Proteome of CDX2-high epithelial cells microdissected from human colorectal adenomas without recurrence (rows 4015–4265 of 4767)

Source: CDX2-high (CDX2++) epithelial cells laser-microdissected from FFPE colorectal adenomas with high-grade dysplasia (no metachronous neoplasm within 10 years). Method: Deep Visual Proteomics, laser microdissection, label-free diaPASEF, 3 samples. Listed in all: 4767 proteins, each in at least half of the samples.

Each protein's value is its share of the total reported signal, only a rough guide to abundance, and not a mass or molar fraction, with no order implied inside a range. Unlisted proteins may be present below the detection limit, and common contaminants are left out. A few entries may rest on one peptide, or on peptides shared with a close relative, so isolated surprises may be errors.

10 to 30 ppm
  A1CF – APOBEC1 complementation factor [Q9NQ94]
  AARSD1 – Alanyl-tRNA editing protein Aarsd1 [Q9BTE6]
  AASDHPPT – L-aminoadipate-semialdehyde dehydrogenase-phosphopantetheinyl transferase [Q9NRN7]
  ABCB8 – Mitochondrial potassium channel ATP-binding subunit [Q9NUT2]
  ADAM17 – Disintegrin and metalloproteinase domain-containing protein 17 [P78536]
  ALG11 – GDP-Man:Man(3)GlcNAc(2)-PP-Dol alpha-1,2-mannosyltransferase [Q2TAA5]
  ALKBH5 – RNA demethylase ALKBH5 [Q6P6C2]
  ANKFY1 – Rabankyrin-5 [Q9P2R3]
  APLP2 – Amyloid beta precursor like protein 2 [Q06481]
  ARFGAP1 – ADP-ribosylation factor GTPase-activating protein 1 [Q8N6T3]
  ARHGAP12 – Rho GTPase-activating protein 12 [Q8IWW6]
  ATG7 – Ubiquitin-like modifier-activating enzyme ATG7 [O95352]
  ATP4A – Potassium-transporting ATPase alpha chain 1 [P20648]
  ATP8A1 – Phospholipid-transporting ATPase IA [Q9Y2Q0]
  B4GALT5 – Beta-1,4-galactosyltransferase 5 [O43286]
  BACE2 – Beta-secretase 2 [Q9Y5Z0]
  BCKDHB – 2-oxoisovalerate dehydrogenase subunit beta, mitochondrial [P21953]
  BCL2L13 – Bcl-2-like protein 13 [Q9BXK5]
  BEND3 – BEN domain-containing protein 3 [Q5T5X7]
  BIN1 – Myc box-dependent-interacting protein 1 [O00499]
  BRAT1 – Integrator complex assembly factor BRAT1 [Q6PJG6]
  BRI3BP – BRI3-binding protein [Q8WY22]
  C1orf122 – Uncharacterized protein C1orf122 [Q6ZSJ8]
  C2orf49 – Ashwin [Q9BVC5]
  C4orf33 – UPF0462 protein C4orf33 [Q8N1A6]
  CAMK1D – Calcium/calmodulin-dependent protein kinase type 1D [Q8IU85]
  CAPN7 – Calpain-7 [Q9Y6W3]
  CAPN9 – Calpain-9 [O14815]
  CARD19 – Caspase recruitment domain-containing protein 19 [Q96LW7]
  CBX1 – Chromobox protein homolog 1 [P83916]
  CCDC50 – Coiled-coil domain-containing protein 50 [Q8IVM0]
  CCZ1B – Vacuolar fusion protein CCZ1 homolog B [P86790]
  CD276 – CD276 antigen [Q5ZPR3]
  CEP170B – Centrosomal protein of 170 kDa protein B [Q9Y4F5]
  CGREF1 – Cell growth regulator with EF hand domain protein 1 [Q99674]
  CHTOP – Chromatin target of PRMT1 protein [Q9Y3Y2]
  CIZ1 – Cip1-interacting zinc finger protein [Q9ULV3]
  CMIP – C-Maf-inducing protein [Q8IY22]
  COG7 – Conserved oligomeric Golgi complex subunit 7 [P83436]
  COL4A1 – Collagen alpha-1(IV) chain [P02462]
  COPS2 – COP9 signalosome complex subunit 2 [P61201]
  CPNE2 – Copine-2 [Q96FN4]
  CREBBP – CREB-binding protein [Q92793]
  CRYZL1 – Quinone oxidoreductase-like protein 1 [O95825]
  CTPS1 – CTP synthase 1 [P17812]
  CTTNBP2NL – CTTNBP2 N-terminal-like protein [Q9P2B4]
  CUL4B – Cullin-4B [Q13620]
  CYP2J2 – Cytochrome P450 2J2 [P51589]
  CYP4F11 – Cytochrome P450 4F11 [Q9HBI6]
  DCAF1 – DDB1- and CUL4-associated factor 1 [Q9Y4B6]
  DCN – Decorin [P07585]
  DHRS11 – Dehydrogenase/reductase SDR family member 11 [Q6UWP2]
  DHRS4 – Dehydrogenase/reductase SDR family member 4 [Q9BTZ2]
  DHX33 – ATP-dependent RNA helicase DHX33 [Q9H6R0]
  DHX38 – Pre-mRNA-splicing factor ATP-dependent RNA helicase PRP16 [Q92620]
  DNAJC21 – DnaJ homolog subfamily C member 21 [Q5F1R6]
  DOCK6 – Dedicator of cytokinesis protein 6 [Q96HP0]
  DUS3L – tRNA-dihydrouridine(47) synthase [NAD(P)(+)]-like [Q96G46]
  ELF3 – ETS-related transcription factor Elf-3 [P78545]
  ELOC – Elongin-C [Q15369]
  EML1 – Echinoderm microtubule-associated protein-like 1 [O00423]
  EML3 – Echinoderm microtubule-associated protein-like 3 [Q32P44]
  ENSA – Alpha-endosulfine [O43768]
  EXOC6 – Exocyst complex component 6 [Q8TAG9]
  F8A1 – 40-kDa huntingtin-associated protein [P23610]
  FABP6 – Gastrotropin [P51161]
  FAM98C – Protein FAM98C [Q17RN3]
  FBXO31 – F-box only protein 31 [Q5XUX0]
  FCSK – L-fucose kinase [Q8N0W3]
  FGD4 – FYVE, RhoGEF and PH domain containing 4 [F8VWL3]
  FKBP15 – FK506-binding protein 15 [Q5T1M5]
  FOCAD – Focadhesin [Q5VW36]
  FXN – Frataxin, mitochondrial [Q16595]
  GALNT8 – Probable polypeptide N-acetylgalactosaminyltransferase 8 [Q9NY28]
  GAN – Gigaxonin [Q9H2C0]
  GLE1 – mRNA export factor GLE1 [Q53GS7]
  GNL2 – Nucleolar GTP-binding protein 2 [Q13823]
  GNPNAT1 – Glucosamine 6-phosphate N-acetyltransferase [G3V4W4]
  GPR89A – Golgi pH regulator A [B7ZAQ6]
  GSK3A – Glycogen synthase kinase-3 alpha [P49840]
  GSTM3 – Glutathione S-transferase Mu 3 [P21266]
  GUCY2C – Guanylyl cyclase C [P25092]
  HDDC2 – 5'-deoxynucleotidase HDDC2 [Q7Z4H3]
  HELLS – Proliferation-associated SNF2-like protein [A0A0B4J1V9]
  HNF4A – Hepatocyte nuclear factor 4-alpha [P41235]
  HSBP1 – Heat shock factor-binding protein 1 [O75506]
  HTT – Huntingtin [P42858]
  ICA1 – Islet cell autoantigen 1 [Q05084]
  IGFBP7 – Insulin-like growth factor-binding protein 7 [Q16270]
  INCENP – Inner centromere protein [Q9NQS7]
  INSR – Insulin receptor [P06213]
  INTS5 – Integrator complex subunit 5 [Q6P9B9]
  KALRN – Kalirin [H7BXZ5]
  KIF13A – Kinesin family member 13A [A0A1B0GUA8]
  KLF13 – Krueppel-like factor 13 [Q9Y2Y9]
  KLF4 – Krueppel-like factor 4 [O43474]
  LCK – Tyrosine-protein kinase Lck [P06239]
  LGALSL – Galectin-related protein [Q3ZCW2]
  LMAN2L – VIP36-like protein [Q9H0V9]
  LMF2 – Lipase maturation factor 2 [Q9BU23]
  LRCH1 – Leucine-rich repeat and calponin homology domain-containing protein 1 [Q9Y2L9]
  LSM12 – LSM12 homolog [K7ELG9]
  LSM14B – Protein LSM14 homolog B [Q9BX40]
  M6PR – Cation-dependent mannose-6-phosphate receptor [P20645]
  MAIP1 – m-AAA protease-interacting protein 1, mitochondrial [Q8WWC4]
  MAN2C1 – Alpha-mannosidase 2C1 [Q9NTJ4]
  MAP3K6 – Mitogen-activated protein kinase kinase kinase 6 [O95382]
  MCAM – Cell surface glycoprotein MUC18 [P43121]
  MCL1 – Induced myeloid leukemia cell differentiation protein Mcl-1 [Q07820]
  MEAK7 – MTOR-associated protein MEAK7 [Q6P9B6]
  MFF – Mitochondrial fission factor [Q9GZY8]
  MFN2 – Mitofusin-2 [O95140]
  MGAT2 – Alpha-1,6-mannosyl-glycoprotein 2-beta-N-acetylglucosaminyltransferase [Q10469]
  MLKL – Mixed lineage kinase domain-like protein [Q8NB16]
  MRM3 – rRNA methyltransferase 3, mitochondrial [Q9HC36]
  MRPL40 – Large ribosomal subunit protein mL40 [Q9NQ50]
  MRPL55 – Large ribosomal subunit protein mL55 [Q7Z7F7]
  MSLN – Mesothelin [Q13421]
  MTRES1 – Mitochondrial transcription rescue factor 1 [A0A0D9SEI0]
  MUC4 – Mucin 4, cell surface associated [A0A0G2JM16]
  MYO19 – Unconventional myosin-XIX [Q96H55]
  MZT2A – Mitotic-spindle organizing protein 2A [Q6P582]
  NAA30 – N-alpha-acetyltransferase 30 [Q147X3]
  NCAPD2 – Condensin complex subunit 1 [Q15021]
  NCK1 – SH2/SH3 adapter protein NCK1 [P16333]
  NCOR2 – Nuclear receptor corepressor 2 [Q9Y618]
  NDUFA6 – NADH dehydrogenase [ubiquinone] 1 alpha subcomplex subunit 6 [P56556]
  NDUFA8 – NADH dehydrogenase [ubiquinone] 1 alpha subcomplex subunit 8 [P51970]
  NDUFS6 – NADH dehydrogenase [ubiquinone] iron-sulfur protein 6, mitochondrial [O75380]
  NOC3L – Nucleolar complex protein 3 homolog [Q8WTT2]
  NOSIP – Nitric oxide synthase-interacting protein [A0A075B6F9]
  NPC1 – NPC intracellular cholesterol transporter 1 [O15118]
  NPEPL1 – Probable aminopeptidase NPEPL1 [Q8NDH3]
  OCIAD2 – OCIA domain-containing protein 2 [Q56VL3]
  PAFAH2 – Platelet-activating factor acetylhydrolase 2, cytoplasmic [Q99487]
  PC – Pyruvate carboxylase, mitochondrial [P11498]
  PCM1 – Pericentriolar material 1 protein [Q15154]
  PDE8A – High affinity cAMP-specific and IBMX-insensitive 3',5'-cyclic phosphodiesterase 8A [O60658]
  PDLIM2 – PDZ and LIM domain protein 2 [Q96JY6]
  PEA15 – Astrocytic phosphoprotein PEA-15 [Q15121]
  PEX1 – Peroxisomal ATPase PEX1 [O43933]
  PGAM4 – Probable phosphoglycerate mutase 4 [Q8N0Y7]
  PHACTR4 – Phosphatase and actin regulator 4 [Q8IZ21]
  PHETA1 – Sesquipedalian-1 [Q8N4B1]
  PI4KA – Phosphatidylinositol 4-kinase alpha [P42356]
  PIGO – GPI ethanolamine phosphate transferase 3, catalytic subunit [Q8TEQ8]
  PLCG1 – 1-phosphatidylinositol 4,5-bisphosphate phosphodiesterase gamma-1 [P19174]
  PLEKHF1 – Pleckstrin homology domain-containing family F member 1 [Q96S99]
  PLG – Plasminogen [P00747]
  PLRG1 – Pleiotropic regulator 1 [O43660]
  POLR2M – DNA-directed RNA polymerase II subunit GRINL1A, isoforms 4/5 [Q6EEV4]
  POLR3F – DNA-directed RNA polymerase III subunit RPC6 [Q9H1D9]
  PPP1R8 – Nuclear inhibitor of protein phosphatase 1 [Q12972]
  PPP2R5C – Serine/threonine-protein phosphatase 2A 56 kDa regulatory subunit gamma isoform [Q13362]
  PPP3CB – Serine/threonine-protein phosphatase 2B catalytic subunit beta isoform [P16298]
  PPP4R3B – Serine/threonine-protein phosphatase 4 regulatory subunit 3B [Q5MIZ7]
  PPP6R2 – Serine/threonine-protein phosphatase 6 regulatory subunit 2 [O75170]
  PRKAB1 – 5'-AMP-activated protein kinase subunit beta-1 [Q9Y478]
  PRPF38A – Pre-mRNA-splicing factor 38A [Q8NAV1]
  PRR15L – Proline-rich protein 15-like protein [Q9BU68]
  PRTN3 – Myeloblastin [P24158]
  PSMD10 – 26S proteasome non-ATPase regulatory subunit 10 [O75832]
  PUM1 – Pumilio homolog 1 [Q14671]
  PURB – Transcriptional regulator protein Pur-beta [Q96QR8]
  QRICH1 – Transcriptional regulator QRICH1 [Q2TAL8]
  RAB27B – Ras-related protein Rab-27B [O00194]
  RAB33B – Ras-related protein Rab-33B [Q9H082]
  RAB4B – Ras-related protein Rab-4B [P61018]
  RBM28 – RNA-binding protein 28 [Q9NW13]
  RBP2 – Retinol-binding protein 2 [P50120]
  RCOR3 – REST corepressor 3 [Q9P2K3]
  REEP4 – Receptor expression-enhancing protein [E5RGS2]
  RFX1 – MHC class II regulatory factor RFX1 [P22670]
  RIF1 – Telomere-associated protein RIF1 [Q5UIP0]
  RMND1 – Required for meiotic nuclear division protein 1 homolog [Q9NWS8]
  RNASE2 – Non-secretory ribonuclease [P10153]
  RNASE3 – Eosinophil cationic protein [P12724]
  RNASEH2A – Ribonuclease H2 subunit A [O75792]
  RNF20 – E3 ubiquitin-protein ligase BRE1A [Q5VTR2]
  RPS27 – Small ribosomal subunit protein eS27 [P42677]
  RRM1 – Ribonucleoside-diphosphate reductase large subunit [P23921]
  RSRC1 – Serine/Arginine-related protein 53 [Q96IZ7]
  SCAMP4 – Secretory carrier-associated membrane protein 4 [Q969E2]
  SCLY – Selenocysteine lyase [A0A0A0MQU4]
  SDF2L1 – Stromal cell-derived factor 2-like protein 1 [Q9HCN8]
  SDF4 – 45 kDa calcium-binding protein [Q9BRK5]
  SELENOO – Protein adenylyltransferase SelO, mitochondrial [Q9BVL4]
  SELENOS – Selenoprotein S [E9PN30]
  SEPTIN1 – Septin [J3KNL2]
  SFT2D3 – Vesicle transport protein SFT2C [Q587I9]
  SFXN2 – Sideroflexin-2 [Q96NB2]
  SGSM3 – Small G protein signaling modulator 3 [Q96HU1]
  SLC7A5 – Large neutral amino acids transporter small subunit 1 [Q01650]
  SMAD2 – Mothers against decapentaplegic homolog 2 [Q15796]
  SNRPF – Small nuclear ribonucleoprotein F [P62306]
  SNX8 – Sorting nexin-8 [Q9Y5X2]
  STAG1 – Cohesin subunit SA-1 [Q8WVM7]
  STAT6 – Signal transducer and activator of transcription 6 [P42226]
  STEAP3 – Metalloreductase STEAP3 [Q658P3]
  STRIP1 – Striatin-interacting protein 1 [Q5VSL9]
  STX18 – Syntaxin-18 [Q9P2W9]
  STX5 – Syntaxin-5 [Q13190]
  STX8 – Syntaxin-8 [Q9UNK0]
  TACSTD2 – Tumor-associated calcium signal transducer 2 [P09758]
  TBC1D22A – TBC1 domain family member 22A [Q8WUA7]
  TBC1D22B – TBC1 domain family member 22B [Q9NU19]
  TBC1D5 – TBC1 domain family member 5 [Q92609]
  TCF25 – Ribosome quality control complex subunit TCF25 [Q9BQ70]
  TCN1 – Transcobalamin-1 [P20061]
  TERF2 – Telomeric repeat-binding factor 2 [Q15554]
  TEX10 – Testis-expressed protein 10 [Q9NXF1]
  THOC7 – THO complex subunit 7 [Q6I9Y2]
  TIMM8A – Mitochondrial import inner membrane translocase subunit Tim8 A [O60220]
  TIPRL – TIP41-like protein [O75663]
  TMA16 – Translation machinery-associated protein 16 [Q96EY4]
  TMC4 – Voltage-gated chloride channel TMC4 [Q7Z404]
  TMED5 – Transmembrane emp24 domain-containing protein 5 [Q9Y3A6]
  TMEM209 – Transmembrane protein 209 [Q96SK2]
  TMLHE – Trimethyllysine dioxygenase, mitochondrial [Q9NVH6]
  TRIM26 – Tripartite motif-containing protein 26 [Q12899]
  TRIM27 – Zinc finger protein RFP [P14373]
  TRIP11 – Thyroid receptor-interacting protein 11 [Q15643]
  TRIP4 – Activating signal cointegrator 1 [Q15650]
  TRMT1L – tRNA (guanine(27)-N(2))-dimethyltransferase [Q7Z2T5]
  TRMT61A – tRNA (adenine(58)-N(1))-methyltransferase catalytic subunit TRMT61A [Q96FX7]
  TTI1 – TELO2-interacting protein 1 homolog [O43156]
  TXLNG – Gamma-taxilin [Q9NUQ3]
  UAP1L1 – UDP-N-acetylhexosamine pyrophosphorylase-like protein 1 [Q3KQV9]
  UBQLN2 – Ubiquilin-2 [Q9UHD9]
  UEVLD – Ubiquitin-conjugating enzyme E2 variant 3 [Q8IX04]
  UNC13D – Protein unc-13 homolog D [Q70J99]
  USP11 – Ubiquitin carboxyl-terminal hydrolase [G5E9A6]
  UTP15 – U3 small nucleolar RNA-associated protein 15 homolog [Q8TED0]
  UTP6 – U3 small nucleolar RNA-associated protein 6 homolog [Q9NYH9]
  VCPIP1 – Deubiquitinating protein VCPIP1 [Q96JH7]
  VPS18 – Vacuolar protein sorting-associated protein 18 homolog [Q9P253]
  VPS53 – Vacuolar protein sorting-associated protein 53 homolog [Q5VIR6]
  VTI1A – Vesicle transport through interaction with t-SNAREs homolog 1A [Q96AJ9]
  WAC – WW domain-containing adapter protein with coiled-coil [Q9BTA9]
  WNK2 – Serine/threonine-protein kinase WNK2 [Q9Y3S1]
  YIPF5 – Protein YIPF5 [Q969M3]
  ZFP91 – E3 ubiquitin-protein ligase ZFP91 [Q96JP5]
  ZFYVE16 – Zinc finger FYVE domain-containing protein 16 [Q7Z3T8]
  ZG16 – Zymogen granule membrane protein 16 [O60844]
  ZMPSTE24 – CAAX prenyl protease 1 homolog [O75844]
  ZNF622 – Cytoplasmic 60S subunit biogenesis factor ZNF622 [Q969S3]
  ZNHIT2 – Zinc finger HIT domain-containing protein 2 [Q9UHR6]
  ZNRD2 – Protein ZNRD2 [O60232]
  ZPR1 – Zinc finger protein ZPR1 [O75312]
  ZW10 – Centromere/kinetochore protein zw10 homolog [O43264]
  ZZEF1 – Zinc finger ZZ-type and EF-hand domain-containing protein 1 [O43149]